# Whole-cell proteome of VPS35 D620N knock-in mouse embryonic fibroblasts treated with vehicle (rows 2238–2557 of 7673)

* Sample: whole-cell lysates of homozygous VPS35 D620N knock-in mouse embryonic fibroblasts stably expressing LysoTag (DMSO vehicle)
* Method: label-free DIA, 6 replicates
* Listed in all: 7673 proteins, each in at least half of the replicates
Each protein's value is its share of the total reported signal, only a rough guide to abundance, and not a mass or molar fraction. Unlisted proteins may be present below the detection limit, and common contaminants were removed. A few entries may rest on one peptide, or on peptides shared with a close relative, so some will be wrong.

Lpcat3 (Lysophospholipid acyltransferase 5): 59 ppm; Nrdc (Nardilysin): 59 ppm; Ak1 (Adenylate kinase isoenzyme 1): 58 ppm; Ythdf3 (YTH domain-containing family protein 3): 58 ppm; Erap1 (Endoplasmic reticulum aminopeptidase 1): 58 ppm; Supt4h1a/Supt4h1b (Transcription elongation factor SPT4-A): 58 ppm; Arhgef1 (Rho guanine nucleotide exchange factor 1): 58 ppm; Tbrg4 (FAST kinase domain-containing protein 4): 58 ppm; Mrps14 (Small ribosomal subunit protein uS14m): 58 ppm; Usp15 (Ubiquitin carboxyl-terminal hydrolase 15): 58 ppm; Mrps23 (Small ribosomal subunit protein mS23): 58 ppm.
Mcam (Cell surface glycoprotein MUC18): 58 ppm; Ccdc71 (Coiled-coil domain-containing protein 71): 58 ppm; Polr1g (DNA-directed RNA polymerase I subunit RPA34): 58 ppm; Tgm2 (Protein-glutamine gamma-glutamyltransferase 2): 58 ppm; Fxr2 (RNA-binding protein FXR2): 58 ppm; Pam16 (Mitochondrial import inner membrane translocase subunit TIM16): 58 ppm; Map1b (Microtubule-associated protein 1B): 58 ppm; Exosc7 (Exosome complex exonuclease RRP42): 58 ppm; Glod4 (Glyoxalase domain-containing protein 4): 58 ppm; Rab5if (GEL complex subunit OPTI): 58 ppm; Cmas (N-acylneuraminate cytidylyltransferase): 58 ppm.
Hars1 (Histidine--tRNA ligase, cytoplasmic): 58 ppm; Polr1a (DNA-directed RNA polymerase I subunit RPA1): 58 ppm; Ctps2 (CTP synthase 2): 58 ppm; Nt5c (5'(3')-deoxyribonucleotidase, cytosolic type): 58 ppm; Tor1b (Torsin-1B): 58 ppm; Arpp19 (cAMP-regulated phosphoprotein 19): 58 ppm; Tmem41b (Transmembrane protein 41B): 58 ppm; Rnmt (mRNA cap guanine-N(7) methyltransferase): 58 ppm; Smarce1 (SWI/SNF-related matrix-associated actin-dependent regulator of chromatin subfamily E member 1): 57 ppm; Cul3 (Cullin-3): 57 ppm; Trmt2a (tRNA (uracil-5-)-methyltransferase homolog A): 57 ppm.
Scamp3 (Secretory carrier-associated membrane protein 3): 57 ppm; Selenot (Thioredoxin reductase-like selenoprotein T): 57 ppm; Gsk3b (Glycogen synthase kinase-3 beta): 57 ppm; Mib1 (E3 ubiquitin-protein ligase MIB1): 57 ppm; Ap1g1 (AP-1 complex subunit gamma-1): 57 ppm; Nob1 (RNA-binding protein NOB1): 57 ppm; Cox5b (Cytochrome c oxidase subunit 5B, mitochondrial): 57 ppm; Cdc42bpa (Serine/threonine-protein kinase MRCK alpha): 57 ppm; Fech (Ferrochelatase, mitochondrial): 57 ppm; Minpp1 (Multiple inositol polyphosphate phosphatase 1): 57 ppm; Pla2g15 (Lysosomal phospholipase A and acyltransferase): 57 ppm.
Rfc2 (Replication factor C subunit 2): 57 ppm; Coa3 (Cytochrome c oxidase assembly factor 3 homolog, mitochondrial): 57 ppm; Ermp1 (Endoplasmic reticulum metallopeptidase 1): 57 ppm; Paf1 (RNA polymerase II-associated factor 1 homolog): 57 ppm; Morc2a (ATPase MORC2A): 57 ppm; Noc4l (Nucleolar complex protein 4 homolog): 57 ppm; Lig1 (DNA ligase 1): 57 ppm; Prkce (Protein kinase C epsilon type): 57 ppm; Pgls (6-phosphogluconolactonase): 57 ppm; Mrpl13 (Large ribosomal subunit protein uL13m): 57 ppm; Ephb4 (Ephrin type-B receptor 4): 56 ppm.
Prcp (Lysosomal Pro-X carboxypeptidase): 56 ppm; Ube2j1 (Ubiquitin-conjugating enzyme E2 J1): 56 ppm; Abcb1b (ATP-dependent translocase ABCB1): 56 ppm; Dtymk (Thymidylate kinase): 56 ppm; Abcd3 (ATP-binding cassette sub-family D member 3): 56 ppm; Dido1 (Death-inducer obliterator 1): 56 ppm; Gmfb (Glia maturation factor beta): 56 ppm; Clip1 (CAP-Gly domain-containing linker protein 1): 56 ppm; Naa25 (N-alpha-acetyltransferase 25, NatB auxiliary subunit): 56 ppm; Rbm12 (RNA-binding protein 12): 56 ppm; Tbc1d15 (TBC1 domain family member 15): 56 ppm.
Yipf4 (Protein YIPF4): 56 ppm; Chaf1a (Chromatin assembly factor 1 subunit A): 56 ppm; Dimt1 (Dimethyladenosine transferase): 56 ppm; Gtpbp6 (Putative GTP-binding protein 6): 56 ppm; Mrps6 (Small ribosomal subunit protein bS6m): 56 ppm; Ppp4c (Serine/threonine-protein phosphatase 4 catalytic subunit): 56 ppm; Lztr1 (Leucine-zipper-like transcriptional regulator 1): 56 ppm; Plin3 (Perilipin-3): 56 ppm; Mrps21 (Small ribosomal subunit protein bS21m): 56 ppm; F3 (Tissue factor): 56 ppm; Aip (AH receptor-interacting protein): 56 ppm.
Plpbp (Pyridoxal phosphate homeostasis protein): 55 ppm; Bloc1s5 (Biogenesis of lysosome-related organelles complex 1 subunit 5): 55 ppm; Zc3h11a (Zinc finger CCCH domain-containing protein 11A): 55 ppm; Dnajc25 (DnaJ homolog subfamily C member 25): 55 ppm; Nol9 (Polynucleotide 5'-hydroxyl-kinase NOL9): 55 ppm; Sdf2 (Stromal cell-derived factor 2): 55 ppm; Lipa (Lysosomal acid lipase/cholesteryl ester hydrolase): 55 ppm; Atp6v1c1 (V-type proton ATPase subunit C 1): 55 ppm; Med24 (Mediator of RNA polymerase II transcription subunit 24): 55 ppm; Wdr75 (WD repeat-containing protein 75): 55 ppm; Ankrd17 (Ankyrin repeat domain-containing protein 17): 55 ppm.
Cpox (Oxygen-dependent coproporphyrinogen-III oxidase, mitochondrial): 55 ppm; Ints1 (Integrator complex subunit 1): 55 ppm; Nup62 (Nuclear pore glycoprotein p62): 55 ppm; Clta (Clathrin light chain A): 55 ppm; Rprd1b (Regulation of nuclear pre-mRNA domain-containing protein 1B): 55 ppm; Mphosph10 (U3 small nucleolar ribonucleoprotein protein MPP10): 55 ppm; Ccdc80 (Coiled-coil domain-containing protein 80): 55 ppm; Rrp1 (Ribosomal RNA processing protein 1 homolog A): 55 ppm; Akt1 (RAC-alpha serine/threonine-protein kinase): 55 ppm; Exosc10 (Exosome complex component 10): 55 ppm; Ndrg1 (Protein NDRG1): 55 ppm.
Tjap1 (Tight junction-associated protein 1): 55 ppm; Pitpnb (Phosphatidylinositol transfer protein beta isoform): 55 ppm; Mrps9 (Small ribosomal subunit protein uS9m): 55 ppm; Dmd (Dystrophin): 55 ppm; Hspa13 (Heat shock 70 kDa protein 13): 55 ppm; Pola1 (DNA polymerase alpha catalytic subunit): 55 ppm; Glrx (Glutaredoxin-1): 55 ppm; Mtx2 (Metaxin-2): 54 ppm; Camk2g (Calcium/calmodulin-dependent protein kinase type II subunit gamma): 54 ppm; Tbl2 (Transducin beta-like protein 2): 54 ppm; Rrm2 (Ribonucleoside-diphosphate reductase subunit M2): 54 ppm.
Znf48 (Zinc finger protein 48): 54 ppm; Zfpl1 (Zinc finger protein-like 1): 54 ppm; Amfr (E3 ubiquitin-protein ligase AMFR): 54 ppm; Ythdf2 (YTH domain-containing family protein 2): 54 ppm; Gabarap (Gamma-aminobutyric acid receptor-associated protein): 54 ppm; Rufy1 (RUN and FYVE domain-containing protein 1): 54 ppm; Rfx1 (MHC class II regulatory factor RFX1): 54 ppm; Utp23 (rRNA-processing protein UTP23 homolog): 54 ppm; Stag2 (Cohesin subunit SA-2): 54 ppm; Stat5b (Signal transducer and activator of transcription 5B): 54 ppm; Cavin4 (Caveolae-associated protein 4): 54 ppm.
Emc10 (ER membrane protein complex subunit 10): 54 ppm; Rsl24d1 (Probable ribosome biogenesis protein RLP24): 54 ppm; Arid1a (AT-rich interactive domain-containing protein 1A): 54 ppm; Tns3 (Tensin-3): 54 ppm; Rbm34 (RNA-binding protein 34): 54 ppm; Grsf1 (G-rich sequence factor 1): 54 ppm; Ubqln1 (Ubiquilin-1): 54 ppm; Pfkl (ATP-dependent 6-phosphofructokinase, liver type): 54 ppm; Mrpl23 (Large ribosomal subunit protein uL23m): 54 ppm; Map1a (Microtubule-associated protein 1A): 54 ppm; Cul5 (Cullin-5): 54 ppm.
Sh3bgrl3 (SH3 domain-binding glutamic acid-rich-like protein 3): 54 ppm; Stx5 (Syntaxin-5): 54 ppm; Zranb2 (Zinc finger Ran-binding domain-containing protein 2): 54 ppm; Kifc1 (Kinesin-like protein KIFC1): 54 ppm; Golga5 (Golgin subfamily A member 5): 53 ppm; Sbds (Ribosome maturation protein SBDS): 53 ppm; Adgrl2 (Adhesion G protein-coupled receptor L2): 53 ppm; Pcmt1 (Protein-L-isoaspartate(D-aspartate) O-methyltransferase): 53 ppm; Sfrp1 (Secreted frizzled-related protein 1): 53 ppm, detected in 5 of 6; Ccdc124 (Coiled-coil domain-containing protein 124): 53 ppm; Blmh (Bleomycin hydrolase): 53 ppm.
Rock1 (Rho-associated protein kinase 1): 53 ppm; Rnf2 (E3 ubiquitin-protein ligase RING2): 53 ppm; Dpf2 (Zinc finger protein ubi-d4): 53 ppm; Ppm1g (Protein phosphatase 1G): 53 ppm; Prrc1 (Protein PRRC1): 53 ppm; Got1 (Aspartate aminotransferase, cytoplasmic): 53 ppm; Lrrc40 (Leucine-rich repeat-containing protein 40): 53 ppm; Col4a2 (Collagen alpha-2(IV) chain): 53 ppm; Septin5 (Septin-5): 53 ppm; Adck1 (AarF domain-containing protein kinase 1): 53 ppm; Ctr9 (RNA polymerase-associated protein CTR9 homolog): 53 ppm.
Cul1 (Cullin-1): 53 ppm; Igf1r (Insulin-like growth factor 1 receptor): 53 ppm; Ngdn (Neuroguidin): 53 ppm; Itpa (Inosine triphosphate pyrophosphatase): 53 ppm; Slc30a7 (Zinc transporter 7): 53 ppm; Tubb2b (Tubulin beta-2B chain): 53 ppm; Golph3 (Golgi phosphoprotein 3): 53 ppm; Tsr1 (Pre-rRNA-processing protein TSR1 homolog): 53 ppm; Eloc (Elongin-C): 53 ppm; Mak16 (Protein MAK16 homolog): 53 ppm; Map4k5 (Mitogen-activated protein kinase kinase kinase kinase 5): 53 ppm.
Dnttip1 (Deoxynucleotidyltransferase terminal-interacting protein 1): 53 ppm; Mrps17 (Small ribosomal subunit protein uS17m): 53 ppm; Cdk2 (Cyclin-dependent kinase 2): 53 ppm; Snx12 (Sorting nexin-12): 53 ppm; Fabp4 (Fatty acid-binding protein, adipocyte): 53 ppm; Plekhh2 (Pleckstrin homology domain-containing family H member 2): 53 ppm; Ccdc127 (Coiled-coil domain-containing protein 127): 53 ppm; Exosc9 (Exosome complex component RRP45): 53 ppm; Pigt (GPI-anchor transamidase component PIGT): 53 ppm; Dhx29 (ATP-dependent RNA helicase DHX29): 53 ppm; Xxylt1 (Xyloside xylosyltransferase 1): 53 ppm.
Ppwd1 (Peptidylprolyl isomerase domain and WD repeat-containing protein 1): 53 ppm; Polr2k (DNA-directed RNA polymerases I, II, and III subunit RPABC4): 53 ppm; Ddx10 (Probable ATP-dependent RNA helicase DDX10): 52 ppm; Supt6h (Transcription elongation factor SPT6): 52 ppm; Timp3 (Metalloproteinase inhibitor 3): 52 ppm; Pmm2 (Phosphomannomutase 2): 52 ppm; Yipf3 (Protein YIPF3): 52 ppm; Dock7 (Dedicator of cytokinesis protein 7): 52 ppm; Dync1li2 (Cytoplasmic dynein 1 light intermediate chain 2): 52 ppm; Hacd3 (Very-long-chain (3R)-3-hydroxyacyl-CoA dehydratase 3): 52 ppm; Pan3 (PAN2-PAN3 deadenylation complex subunit Pan3): 52 ppm.
Tns2 (Tensin-2): 52 ppm; Denr (Density-regulated protein): 52 ppm; Stau1 (Double-stranded RNA-binding protein Staufen homolog 1): 52 ppm; Aldh16a1 (Aldehyde dehydrogenase family 16 member A1): 52 ppm; Gclm (Glutamate--cysteine ligase regulatory subunit): 52 ppm; Aup1 (Lipid droplet-regulating VLDL assembly factor AUP1): 52 ppm; Man2b2 (Epididymis-specific alpha-mannosidase): 52 ppm; Snx8 (Sorting nexin-8): 52 ppm; Rnpep (Aminopeptidase B): 52 ppm; Fahd2a (Oxaloacetate tautomerase Fahd2a, mitochondrial): 52 ppm; Mrpl44 (Large ribosomal subunit protein mL44): 52 ppm.
Bnip1 (Vesicle transport protein SEC20): 52 ppm; Ppih (Peptidyl-prolyl cis-trans isomerase H): 52 ppm; Senp3 (Sentrin-specific protease 3): 52 ppm; Sqle (Squalene monooxygenase): 52 ppm; Afap1 (Actin filament-associated protein 1): 52 ppm; Spag9 (C-Jun-amino-terminal kinase-interacting protein 4): 52 ppm; Eif2b5 (Translation initiation factor eIF2B subunit epsilon): 52 ppm; Dnajc11 (DnaJ homolog subfamily C member 11): 52 ppm; Slc33a1 (Acetyl-coenzyme A transporter 1): 52 ppm; Cdc40 (Pre-mRNA-processing factor 17): 52 ppm; Pola2 (DNA polymerase alpha subunit B): 52 ppm.
Tbl1x (F-box-like/WD repeat-containing protein TBL1X): 52 ppm; Adrm1 (Proteasomal ubiquitin receptor ADRM1): 52 ppm; Psme1 (Proteasome activator complex subunit 1): 52 ppm; Bckdk (Branched-chain alpha-ketoacid dehydrogenase kinase): 52 ppm; Kdm1a (Lysine-specific histone demethylase 1A): 52 ppm; Luzp1 (Leucine zipper protein 1): 52 ppm; Mrpl46 (Large ribosomal subunit protein mL46): 52 ppm; Oxsr1 (Serine/threonine-protein kinase OSR1): 51 ppm; Trir (Telomerase RNA component interacting RNase): 51 ppm; Pdp1 ([Pyruvate dehydrogenase [acetyl-transferring]]-phosphatase 1, mitochondrial): 51 ppm; Msh6 (DNA mismatch repair protein Msh6): 51 ppm.
Pccb (Propionyl-CoA carboxylase beta chain, mitochondrial): 51 ppm; Fat4 (Protocadherin Fat 4): 51 ppm; Clptm1l (Lipid scramblase CLPTM1L): 51 ppm; Btd (Biotinidase): 51 ppm; Sap30bp (SAP30-binding protein): 51 ppm; Selenof (Selenoprotein F): 51 ppm; Nudcd2 (NudC domain-containing protein 2): 51 ppm; Cdkn2aip (CDKN2A-interacting protein): 51 ppm; Lsm7 (U6 snRNA-associated Sm-like protein LSm7): 51 ppm; Slc5a3 (Sodium/myo-inositol cotransporter): 51 ppm; Abcc5 (ATP-binding cassette sub-family C member 5): 51 ppm.
Cpe (Carboxypeptidase E): 51 ppm; Rbm26 (RNA-binding protein 26): 51 ppm; Eef1e1 (Eukaryotic translation elongation factor 1 epsilon-1): 51 ppm; Clns1a (Methylosome subunit pICln): 51 ppm; Ugp2 (UTP--glucose-1-phosphate uridylyltransferase): 51 ppm; Specc1l (Cytospin-A): 51 ppm; Cdc23 (Cell division cycle protein 23 homolog): 51 ppm; Tbc1d8b (TBC1 domain family member 8B): 51 ppm; Cbr1 (Carbonyl reductase [NADPH] 1): 51 ppm; Srp19 (Signal recognition particle 19 kDa protein): 51 ppm; Ankfy1 (Rabankyrin-5): 51 ppm.
Znf593 (Zinc finger protein 593): 51 ppm; Msh2 (DNA mismatch repair protein Msh2): 51 ppm; Abhd12 (Lysophosphatidylserine lipase ABHD12): 51 ppm; Ptk2 (Focal adhesion kinase 1): 51 ppm; Zc3h18 (Zinc finger CCCH domain-containing protein 18): 51 ppm; Dpp3 (Dipeptidyl peptidase 3): 51 ppm; Supv3l1 (ATP-dependent RNA helicase SUPV3L1, mitochondrial): 51 ppm; Dynlrb1 (Dynein light chain roadblock-type 1): 51 ppm; Txndc17 (Thioredoxin domain-containing protein 17): 51 ppm; Dhfr (Dihydrofolate reductase): 51 ppm; Lemd2 (LEM domain-containing protein 2): 50 ppm.
Cops3 (COP9 signalosome complex subunit 3): 50 ppm; Rraga (Ras-related GTP-binding protein A): 50 ppm; Nipsnap1 (Protein NipSnap homolog 1): 50 ppm; Pycr1 (Pyrroline-5-carboxylate reductase 1, mitochondrial): 50 ppm; Gpx4 (Phospholipid hydroperoxide glutathione peroxidase GPX4): 50 ppm; Fam50a (Protein FAM50A): 50 ppm; Runx2 (Runt-related transcription factor 2): 50 ppm; Acsl5 (Long-chain-fatty-acid--CoA ligase 5): 50 ppm; Mcl1 (Induced myeloid leukemia cell differentiation protein Mcl-1 homolog): 50 ppm; Polr1b (DNA-directed RNA polymerase I subunit RPA2): 50 ppm; Snx7 (Sorting nexin-7): 50 ppm.
Snx1 (Sorting nexin-1): 50 ppm; Pole2 (DNA polymerase epsilon subunit 2): 50 ppm; Mrpl16 (Large ribosomal subunit protein uL16m): 50 ppm; Mob4 (MOB-like protein phocein): 50 ppm; Slmap (Sarcolemmal membrane-associated protein): 50 ppm; Pofut1 (GDP-fucose protein O-fucosyltransferase 1): 50 ppm; Fmnl3 (Formin-like protein 3): 50 ppm; Rrp7a (Ribosomal RNA-processing protein 7 homolog A): 50 ppm; Kpna4 (Importin subunit alpha-3): 50 ppm; Hdac2 (Histone deacetylase 2): 50 ppm; Hspbp1 (Hsp70-binding protein 1): 50 ppm.
Synm (Synemin): 50 ppm; Prpsap1 (Phosphoribosyl pyrophosphate synthase-associated protein 1): 50 ppm; Tmem30a (Cell cycle control protein 50A): 50 ppm; Klc1 (Kinesin light chain 1): 50 ppm; Casp6 (Caspase-6): 50 ppm; Mrps18b (Small ribosomal subunit protein mS40): 50 ppm; Isy1 (Pre-mRNA-splicing factor ISY1 homolog): 49 ppm; Mrps26 (Small ribosomal subunit protein mS26): 49 ppm; Pwp1 (Periodic tryptophan protein 1 homolog): 49 ppm; Plaur (Urokinase plasminogen activator surface receptor): 49 ppm; Sfn (14-3-3 protein sigma): 49 ppm, detected in 5 of 6.
Hspa14 (Heat shock 70 kDa protein 14): 49 ppm; Ano10 (Anoctamin-10): 49 ppm; Pofut2 (GDP-fucose protein O-fucosyltransferase 2): 49 ppm; Mrpl18 (Large ribosomal subunit protein uL18m): 49 ppm; Snx27 (Sorting nexin-27): 49 ppm; Fcf1 (rRNA-processing protein FCF1 homolog): 49 ppm; Kmt2a (Histone-lysine N-methyltransferase 2A): 49 ppm; Aurkaip1 (Small ribosomal subunit protein mS38): 49 ppm; Tpd52 (Tumor protein D52): 49 ppm; Itch (E3 ubiquitin-protein ligase Itchy): 49 ppm; Isg20l2 (Interferon-stimulated 20 kDa exonuclease-like 2): 49 ppm.
Elovl1 (Very long chain fatty acid elongase 1): 49 ppm; Ptpn9 (Tyrosine-protein phosphatase non-receptor type 9): 49 ppm; Faf1 (FAS-associated factor 1): 49 ppm; Stx8 (Syntaxin-8): 49 ppm; S100a10 (Protein S100-A10): 49 ppm; Adar (Double-stranded RNA-specific adenosine deaminase): 49 ppm; Rbm19 (Probable RNA-binding protein 19): 49 ppm; Srpk1 (SRSF protein kinase 1): 49 ppm; Ccdc134 (Coiled-coil domain-containing protein 134): 49 ppm; Xpo4 (Exportin-4): 49 ppm; Anp32e (Acidic leucine-rich nuclear phosphoprotein 32 family member E): 49 ppm.
Sntb2 (Beta-2-syntrophin): 49 ppm; Cdc42bpb (Serine/threonine-protein kinase MRCK beta): 49 ppm; Tbcb (Tubulin-folding cofactor B): 49 ppm; Mtnd1 (NADH-ubiquinone oxidoreductase chain 1): 49 ppm; Osbpl3 (Oxysterol-binding protein-related protein 3): 49 ppm; Gnao1 (Guanine nucleotide-binding protein G(o) subunit alpha): 48 ppm; Prkcb (Protein kinase C beta type): 48 ppm; Tanc1 (Protein TANC1): 48 ppm; Tor1aip2 (Torsin-1A-interacting protein 2): 48 ppm; Jcad (Junctional cadherin 5-associated protein): 48 ppm; Arglu1 (Arginine and glutamate-rich protein 1): 48 ppm.
Wdr33 (pre-mRNA 3' end processing protein WDR33): 48 ppm.